# ZNF598 (Zinc finger protein 598) in Chlorocebus sabaeus [A0A0D9RFC1]

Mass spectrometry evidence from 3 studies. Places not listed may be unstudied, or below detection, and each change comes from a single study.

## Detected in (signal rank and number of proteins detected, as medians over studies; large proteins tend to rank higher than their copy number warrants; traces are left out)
Vero E6 cells (Chlorocebus sabaeus with Severe acute respiratory syndrome coronavirus 2) | #1800 of 5200 (2 studies, 1200 to 2400)
Vero E6 cells | #2300 of 5100 (2 studies, 1800 to 2900)
COS-7 cells | #3200 of 7900 (1 study)